Macaca mulatta CALB2 Calretinin [G7NQP7]

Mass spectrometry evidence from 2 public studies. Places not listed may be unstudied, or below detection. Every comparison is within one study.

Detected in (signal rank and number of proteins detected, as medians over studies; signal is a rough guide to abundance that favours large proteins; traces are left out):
hypothalamus | rank 290 of 6100 (1 study)
superior temporal gyrus | rank 1200 of 6000 (1 study)
adrenal gland | rank 1700 of 7100 (1 study)
entorhinal cortex | rank 800 of 1300 (1 study)
hippocampus | rank 1800 of 5800 (1 study)
cecum | rank 1900 of 6500 (1 study)
frontal pole | rank 1900 of 6000 (1 study)
supramarginal gyrus | rank 2400 of 6200 (1 study)
skin of back | rank 2400 of 5300 (1 study)
ileocecum | rank 3000 of 5300 (1 study)
duodenum | rank 3600 of 5900 (1 study)